== Homo sapiens MAP3K20, Mitogen-activated protein kinase kinase kinase 20 (entries 1 to 271 of 543) ==

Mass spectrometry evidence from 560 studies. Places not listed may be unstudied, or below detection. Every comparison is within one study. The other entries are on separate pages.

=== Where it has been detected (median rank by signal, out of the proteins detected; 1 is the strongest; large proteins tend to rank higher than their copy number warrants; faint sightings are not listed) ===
femoral artery [no. 360 of 3600 (1 study)]
giant cell tumor of bone cells [no. 1200 of 7000 (1 study)]
BJ-5ta cells [no. 1200 of 6400 (1 study)]
left ventricle [no. 1000 of 5000 (5 studies, 520 to 1800)]
D283 Med cells [no. 1500 of 9600 (1 study)]
left atrial appendage [no. 710 of 2200 (1 study)]
heart [no. 1100 of 4300 (2 studies, 910 to 1200)]
NCI-H1650 cells [no. 950 of 3300 (1 study)]
TIG-3 cells [no. 1400 of 6700 (1 study)]
soleus muscle [no. 1200 of 4700 (2 studies, 540 to 1800)]
1321N1 cells [no. 1800 of 11000 (1 study)]
type 1 skeletal muscle fibers [no. 760 of 1900 (1 study)]
NCI-H2030 cells [no. 1300 of 5600 (2 studies, 850 to 1800)]
type 2 skeletal muscle fibers [no. 790 of 1900 (1 study)]
LM2 cells [no. 1600 of 7400 (1 study)]
LPS141 cells [no. 1500 of 6600 (1 study)]
NCI-H1568 cells [no. 1600 of 7200 (1 study)]
heart left ventricle [no. 1100 of 3100 (5 studies, 930 to 2000)]
cultured breast cell line [no. 1600 of 6900 (1 study)]
skeletal muscle [no. 880 of 2100 (16 studies, middle half 750 to 960)]
left ventricle myocardium [no. 1000 of 2700 (2 studies)]
skeletal muscle fibers [no. 990 of 2400 (5 studies, 600 to 1100)]
BJ fibroblasts [no. 1000 of 2500 (1 study)]
appendix [no. 920 of 2000 (1 study)]
myocardium [no. 1100 of 2800 (1 study)]
right ventricle myocardium [no. 1100 of 2600 (1 study)]
osteosarcoma cells [no. 1800 of 7100 (1 study)]
cardiac organoids [no. 1500 of 5200 (2 studies, 1500 to 1600)]
right atrium [no. 1500 of 5200 (2 studies, 1200 to 1800)]
cardiac microtissue [no. 1200 of 3300 (1 study)]
left atrium [no. 1600 of 5300 (1 study)]
cholangiocytes [no. 1900 of 7500 (1 study)]
cancer-associated fibroblasts [no. 1800 of 6700 (2 studies)]
U-87 MG cells [no. 2000 of 7900 (2 studies, 1600 to 2300)]
blastocyst [no. 1700 of 5800 (1 study)]
PNT1A cells [no. 1700 of 5300 (1 study)]
foreskin fibroblasts [no. 2000 of 7200 (1 study)]
umbilical vein endothelial cells [no. 1900 of 6500 (1 study)]
mesangial cells [no. 2000 of 6800 (1 study)]
LS180 cells [no. 2500 of 11000 (1 study)]
AC16 cells [no. 1900 of 6500 (2 studies, 1900 to 2000)]
dental pulp stem cells [no. 1600 of 4400 (1 study)]
right atrial appendage [no. 1500 of 3900 (1 study)]
NALM-6 cells [no. 2200 of 8100 (1 study)]
skin tumor [no. 2000 of 6500 (1 study)]
KM12L4a cells [no. 1900 of 5600 (1 study)]
U2OS cells [no. 2000 of 6500 (14 studies, middle half 1900 to 2400)]
stem cell-derived cardiomyocyte aggregates [no. 1600 of 4000 (1 study)]
PSN1 cells [no. 2500 of 8900 (1 study)]
SK-N-BE(2) cells [no. 1600 of 3800 (1 study)]
mesenchymal stem cells [no. 2100 of 6300 (3 studies, 2000 to 3400)]
iPSC-derived cardiomyocytes [no. 2000 of 6000 (5 studies, 1200 to 4300)]
blood [no. 1500 of 3400 (1 study)]
thoracic aorta [no. 2200 of 6800 (1 study)]
LS174T cells [no. 2000 of 6000 (1 study)]
gingival fibroblasts (Homo sapiens with Human alphaherpesvirus 1) [no. 1900 of 5200 (1 study)]
ovarian clear cell carcinoma cells [no. 2100 of 6100 (1 study)]
NCI-H838 cells [no. 1500 of 3100 (1 study)]
iPSC-derived retinal pigment epithelium [no. 2300 of 7600 (1 study)]
HCCLM3 cells [no. 2100 of 5800 (1 study)]
bone marrow mesenchymal stem cells [no. 2300 of 7100 (1 study)]
DLD-1 cells [no. 2200 of 6600 (5 studies, 1500 to 3200)]
OVCAR-8 cells [no. 2200 of 6300 (2 studies, 1700 to 2600)]
A549-hACE2 cells [no. 2200 of 6700 (1 study)]
iPSC-derived dopaminergic neurons [no. 2600 of 8800 (1 study)]
MV4-11 cells [no. 2200 of 6700 (5 studies, 1400 to 4100)]
MEG-01 cells [no. 2400 of 7300 (2 studies, 1900 to 2800)]
A-498 cells [no. 2400 of 7400 (1 study)]
A549-hACE2 cells (Homo sapiens with Severe acute respiratory syndrome coronavirus 2) [no. 2300 of 6700 (1 study)]
skin [no. 1800 of 4400 (2 studies, 1400 to 2300)]
KBM-7 cells [no. 2400 of 7500 (1 study)]
colon [no. 1900 of 4600 (2 studies, 1500 to 2300)]
OECM-1 cells [no. 2300 of 6700 (1 study)]
MOLM-13 cells [no. 2200 of 5800 (3 studies, 1600 to 3900)]
MRC-5 cells (Homo sapiens with Simian adenovirus Y25 with Severe acute respiratory syndrome coronavirus 2) [no. 2200 of 5900 (1 study)]
urinary bladder [no. 1900 of 4600 (1 study)]
1BR3-hTERT cells [no. 2400 of 7400 (1 study)]
OV81.2 cells [no. 2400 of 7200 (1 study)]
MRC-5 cells [no. 2000 of 4700 (2 studies, 1700 to 2200)]
HFFF-TERT fibroblasts (Homo sapiens with human cytomegalovirus) [no. 2200 of 5800 (1 study)]
RD cells [no. 2500 of 7700 (2 studies, 2100 to 2900)]
MDA-MB-468 cells [no. 2300 of 6200 (4 studies, 1300 to 3700)]
A549 cells (Homo sapiens with Simian adenovirus Y25 with Severe acute respiratory syndrome coronavirus 2) [no. 2300 of 6400 (1 study)]
mature monocyte-derived dendritic cells [no. 1800 of 3800 (1 study)]
LS1034 cells [no. 2600 of 7900 (1 study)]
limbal epithelial stem cells [no. 1900 of 4100 (1 study)]
tumor pericytes [no. 2200 of 5600 (1 study)]
Panc-1 cells [no. 2400 of 6600 (5 studies, 1900 to 2800)]
SK-MEL-28 cells [no. 3100 of 11000 (1 study)]
osteoblasts [no. 2500 of 7100 (1 study)]
SW1463 cells [no. 2800 of 8600 (1 study)]
colorectal cancer organoids [no. 2400 of 6200 (3 studies, 1800 to 2800)]
urothelial cells [no. 2600 of 7500 (1 study)]
colon submucosa/wall [no. 1700 of 3000 (1 study)]
dermal fibroblasts [no. 2400 of 5800 (7 studies, 1400 to 4000)]
fibroblasts (Homo sapiens with Murine respirovirus) [no. 2600 of 7300 (1 study)]
hTERT RPE-1 cells [no. 2600 of 7100 (3 studies, 2100 to 2700)]
RD cells (Homo sapiens with Enterovirus A71) [no. 1600 of 2600 (1 study)]
HFFF-TERT fibroblasts (Homo sapiens with Vaccinia virus) [no. 2600 of 6900 (2 studies, 1900 to 3300)]
urothelial cells (Homo sapiens with BK polyomavirus) [no. 2700 of 7500 (1 study)]
HMC3 cells [no. 2800 of 8200 (1 study)]
astrocytes [no. 1500 of 2400 (1 study)]
HFFF-TERT fibroblasts [no. 2600 of 6900 (2 studies, 2000 to 3200)]
HD-MB03 cells [no. 2100 of 4300 (2 studies, 1800 to 2400)]
placenta barrier model [no. 2600 of 7000 (1 study)]
AsPC-1 cells [no. 2300 of 5300 (2 studies, 2100 to 2600)]
HT-29 cells [no. 2900 of 8300 (4 studies, 2200 to 4800)]
colorectal tumor [no. 3200 of 10000 (1 study)]
pancreatic stellate cells [no. 2100 of 4200 (1 study)]
MCF10A cells [no. 2800 of 7300 (4 studies, 2400 to 3000)]
KM12SM cells [no. 2700 of 6700 (1 study)]
A549 cells [no. 2700 of 6900 (21 studies, middle half 2300 to 3800)]
QH cells [no. 1900 of 3500 (1 study)]
DKFZ-BT40 cells [no. 2500 of 5600 (1 study)]
T24 cells [no. 2900 of 7700 (2 studies, 2300 to 3500)]
SW480 cells [no. 3000 of 7900 (5 studies, 2300 to 4700)]
mammary xenograft tumor (Homo sapiens with Mus musculus) [no. 3100 of 8300 (1 study)]
pancreatic cancer cells [no. 2800 of 7000 (2 studies, 1200 to 4500)]
lymphoma cell lines [no. 3300 of 9100 (1 study)]
fibroblasts [no. 2800 of 6800 (5 studies, 2700 to 4500)]
MEL202 R625G-DEG cells [no. 3000 of 7900 (1 study)]
mammary epithelial and breast cancer cell lines [no. 2200 of 4300 (1 study)]
DU145 cells [no. 2700 of 6200 (2 studies, 2300 to 3100)]
DKFZ-BT66 cells [no. 2600 of 5700 (1 study)]
BT-549 cells [no. 2700 of 6100 (2 studies, 2400 to 3000)]
ARPE-19 cells [no. 2800 of 6600 (2 studies, 2500 to 3200)]
Tig120 fibroblasts [no. 2000 of 3500 (1 study)]
K562 cells [no. 2900 of 6900 (16 studies, middle half 2200 to 3700)]
head and neck squamous cell carcinoma tumor [no. 3300 of 9200 (1 study)]
luminal progenitor cells [no. 2700 of 5800 (1 study)]
COR-L24 cells [no. 3200 of 8500 (1 study)]
iPSC-derived cardiac cells [no. 2900 of 6800 (1 study)]
HL-60 cells [no. 2700 of 5700 (3 studies, 2300 to 3600)]
iPSC-derived cardioids [no. 2400 of 4600 (1 study)]
imBMEP-A cells [no. 2100 of 3500 (1 study)]
HFFF2 cells (Homo sapiens with Human betaherpesvirus 5) [no. 2900 of 6800 (1 study)]
bronchial epithelial cells (Homo sapiens with Severe acute respiratory syndrome coronavirus 2) [no. 2600 of 5400 (1 study)]
HFF-1 cells [no. 3000 of 7200 (2 studies, 2700 to 3300)]
granulosa cells [no. 2700 of 5700 (1 study)]
bronchial epithelial cells (Homo sapiens with Severe acute respiratory syndrome-related coronavirus) [no. 2600 of 5400 (1 study)]
HT-1080 cells [no. 3200 of 8200 (3 studies, 2700 to 3600)]
KM12C cells [no. 3000 of 6800 (1 study)]
KM12 cells [no. 2700 of 5500 (2 studies, 2400 to 2900)]
A549 cells (Homo sapiens with Influenza B virus) [no. 2600 of 5300 (1 study)]
bronchial epithelial cells [no. 2700 of 5500 (1 study)]
fibroblasts (Homo sapiens with human cytomegalovirus) [no. 2900 of 6600 (1 study)]
BT-20 cells [no. 3300 of 8100 (1 study)]
Mono-Mac-6 cells [no. 2800 of 6000 (1 study)]
SCaBER cells [no. 2700 of 5400 (1 study)]
patient-derived tumoroids [no. 3000 of 6600 (1 study)]
skin fibroblasts [no. 2400 of 4300 (6 studies, 1300 to 2900)]
OKF6/TERT1 cells [no. 2400 of 4100 (1 study)]
QBI-293 cells [no. 3100 of 7000 (1 study)]
colon organoids [no. 3200 of 7500 (1 study)]
C-28/I2 cells [no. 2300 of 3800 (1 study)]
HFFF-TERT fibroblasts (Homo sapiens with Human betaherpesvirus 5) [no. 3100 of 7000 (2 studies, 2200 to 4100)]
myoblasts (Homo sapiens with Zika virus) [no. 2100 of 3300 (1 study)]
ERα-CALUX cells [no. 2600 of 4700 (1 study)]
A549 cells (Homo sapiens with Influenza A virus) [no. 3500 of 8600 (3 studies, 2600 to 5000)]
N/TERT keratinocytes [no. 2600 of 4700 (1 study)]
enteroids [no. 3000 of 6300 (1 study)]
LX-2 cells [no. 3200 of 7300 (2 studies, 1900 to 4500)]
NB1 cells [no. 3500 of 8300 (2 studies, 3200 to 3700)]
myoblasts [no. 2200 of 3400 (1 study)]
muscle-tendon tissue [no. 2100 of 3000 (1 study)]
Flp-In 293 cells [no. 3300 of 7700 (1 study)]
MM6 cells [no. 2900 of 5900 (1 study)]
THP-1 macrophages [no. 2900 of 5500 (3 studies, 1700 to 3700)]
Kasumi-1 cells [no. 2700 of 5000 (2 studies, 1600 to 3900)]
lung [no. 3500 of 8300 (2 studies, 3300 to 3700)]
MDA-MB-231 cells [no. 2900 of 5800 (18 studies, middle half 2500 to 3300)]
Calu-3 cells (Homo sapiens with Severe acute respiratory syndrome coronavirus 2) [no. 3300 of 7400 (2 studies)]
HaCaT cells [no. 3500 of 8400 (3 studies, 3500 to 4400)]
Ramos cells [no. 3200 of 6800 (1 study)]
meibomian gland carcinoma cells [no. 2400 of 3800 (1 study)]
SU.86.86 cells [no. 3500 of 7900 (1 study)]
pericytes [no. 3100 of 6500 (1 study)]
143B cells [no. 2600 of 4500 (1 study)]
A549-ACE2 cells [no. 3000 of 6000 (2 studies, 2500 to 3600)]
OV231 cells [no. 3300 of 7200 (1 study)]
HFFF2 cells [no. 3200 of 6700 (1 study)]
293T cells [no. 3400 of 7600 (1 study)]
monocyte-derived mature dendritic cells [no. 2500 of 3900 (1 study)]
T-REx-293 cells [no. 3700 of 8900 (1 study)]
RKO cells [no. 3300 of 7000 (5 studies, 2400 to 4700)]
SaOS-2 cells [no. 3300 of 7000 (1 study)]
A673 cells [no. 3100 of 5900 (2 studies, 2900 to 3200)]
EGI-1 cells [no. 3000 of 5800 (1 study)]
EOL-1 cells [no. 3000 of 5900 (1 study)]
renal proximal tubular epithelial cells [no. 3500 of 7500 (1 study)]
HEL cells [no. 3000 of 5500 (1 study)]
THP-1 macrophages (Homo sapiens with Vaccinia virus) [no. 3400 of 7200 (1 study)]
retinal pigment epithelium [no. 3400 of 7100 (1 study)]
293T cells (Homo sapiens with Severe acute respiratory syndrome coronavirus 2) [no. 3500 of 7600 (1 study)]
KCNR cells [no. 3700 of 8700 (1 study)]
TEX cells [no. 3300 of 6800 (1 study)]
low-grade serous ovarian cancer cells [no. 2300 of 3400 (1 study)]
renal proximal tubular epithelial cells (Homo sapiens with BK polyomavirus) [no. 3500 of 7500 (1 study)]
pancreatic islets [no. 2800 of 4700 (1 study)]
germinal vesicle oocytes [no. 3200 of 6000 (1 study)]
cancer cell lines [no. 3400 of 6900 (2 studies, 2600 to 4200)]
keratinocytes [no. 2600 of 4200 (3 studies, 2500 to 2700)]
ACHN cells [no. 2400 of 3400 (1 study)]
A549-ACE2 cells (Homo sapiens with Severe acute respiratory syndrome coronavirus 2) [no. 3200 of 6000 (2 studies, 2500 to 3800)]
SiHa cells (Homo sapiens with Human papillomavirus type 16) [no. 2600 of 3900 (1 study)]
monocyte-derived mature dendritic cells (Homo sapiens with Human alphaherpesvirus 1) [no. 2500 of 3900 (1 study)]
pericytes (Homo sapiens with Human immunodeficiency virus 1 with Severe acute respiratory syndrome coronavirus 2) [no. 3300 of 6500 (1 study)]
HBEC3-KT cells [no. 2800 of 4600 (1 study)]
Merkel cell carcinoma xenograft tumor (Homo sapiens with Mus musculus) [no. 4200 of 11000 (1 study)]
SNU-C5 cells (Homo sapiens with Escherichia coli) [no. 3900 of 9100 (1 study)]
Calu-3 cells [no. 3500 of 7400 (1 study)]
cultured cancer cells [no. 3800 of 8300 (1 study)]
HPAC cells [no. 3200 of 6100 (1 study)]
Caco-2 cells (Homo sapiens with Severe acute respiratory syndrome coronavirus 2) [no. 3300 of 6300 (2 studies, 3100 to 3500)]
glioma stem cells [no. 3800 of 8500 (2 studies, 3600 to 4000)]
BT40 cells [no. 2800 of 4600 (1 study)]
myotubes [no. 2900 of 4800 (1 study)]
MIA PaCa-2 cells [no. 3200 of 6100 (5 studies, 3000 to 4100)]
HEK293 cells [no. 3600 of 7300 (19 studies, middle half 3000 to 4300)]
MDA-MB-231-LM2 cells [no. 3100 of 5600 (1 study)]
adrenal gland [no. 3300 of 6300 (1 study)]
SUM159PT cells [no. 3100 of 5600 (5 studies, 2600 to 3200)]
AML cells [no. 3300 of 6200 (2 studies, 2900 to 3700)]
breast [no. 3400 of 6600 (2 studies, 3000 to 3800)]
OCI-AML5 cells [no. 3200 of 5900 (1 study)]
HAP1 cells [no. 3600 of 7200 (8 studies, middle half 2600 to 3900)]
Caco-2 cells [no. 3500 of 7100 (2 studies, 2900 to 4100)]
Panc 10.05 cells [no. 3100 of 5500 (1 study)]
Flp-In T-REx 293 cells [no. 3900 of 8300 (1 study)]
pericytes (Homo sapiens with Severe acute respiratory syndrome coronavirus 2) [no. 3400 of 6500 (1 study)]
iPSC-derived astrocytes (Homo sapiens with JC polyomavirus) [no. 3700 of 7600 (1 study)]
GP2d cells [no. 3300 of 6200 (1 study)]
dentate gyrus [no. 3000 of 4900 (1 study)]
subcutaneous adipose tissue [no. 2900 of 4800 (2 studies, 2700 to 3200)]
MFM223 and MDA-MB-231 cells [no. 3600 of 6900 (1 study)]
SH-SY5Y cells [no. 4100 of 9400 (5 studies, 2700 to 6100)]
ML-2 cells [no. 3300 of 5800 (1 study)]
H460 cells [no. 3500 of 6500 (1 study)]
pancreatic duct-like organoids [no. 2700 of 3900 (1 study)]
liver [no. 3600 of 7000 (3 studies, 3300 to 4500)]
kidney tubular epithelial cells [no. 4100 of 9200 (1 study)]
MelJuSo cells [no. 3500 of 6700 (1 study)]
Jurkat cells [no. 3600 of 6800 (11 studies, middle half 3400 to 4400)]
SNU-C5 cells [no. 3900 of 8000 (1 study)]
cerebral organoids [no. 3800 of 7700 (2 studies, 3500 to 4200)]
OCI-AML2 cells [no. 3400 of 6100 (1 study)]
fibroblasts (Homo sapiens with Human betaherpesvirus 5) [no. 3600 of 6900 (1 study)]
carotid atherosclerotic plaque [no. 2900 of 4400 (1 study)]
HEK293T cells [no. 3800 of 7500 (14 studies, middle half 3400 to 4400)]
bladder cancer cell lines [no. 3100 of 4900 (1 study)]
lentoid bodies [no. 4100 of 8700 (1 study)]
brain microvascular endothelial cells [no. 3200 of 5300 (3 studies, 3200 to 5000)]
lung adenocarcinoma cells [no. 3700 of 7100 (2 studies, 3600 to 3900)]
AGS cells [no. 3200 of 5300 (3 studies, 3000 to 4200)]
ovarian tumor [no. 3900 of 7700 (2 studies, 3600 to 4300)]
A1847 cells [no. 3000 of 4400 (1 study)]
HaCaT cells (Homo sapiens with Human alphaherpesvirus 1) [no. 3400 of 5800 (1 study)]
prostate cancer organoids [no. 3800 of 7100 (1 study)]
liver metastasis [no. 3800 of 7000 (1 study)]
Ewing sarcoma cells [no. 3900 of 7300 (1 study)]
22Rv1 cells [no. 3200 of 5100 (1 study)]
THP-1 cells [no. 3600 of 6100 (8 studies, middle half 3300 to 3800)]
N/TERT-1 keratinocytes [no. 3800 of 6900 (1 study)]
H4 cells [no. 3300 of 5100 (1 study)]
colon cancer cells [no. 3600 of 6100 (1 study)]
glioblastoma cells [no. 4300 of 8700 (2 studies, 2000 to 6600)]
dermal microvascular endothelial cells [no. 3800 of 6700 (2 studies, 3300 to 4300)]
HCT-15 cells [no. 3400 of 5400 (1 study)]
Ewing sarcoma xenograft tumors (Homo sapiens with Mus musculus) [no. 3500 of 5600 (1 study)]
RS4;11 cells [no. 3500 of 5800 (1 study)]
organotypic epidermis [no. 3800 of 6700 (1 study)]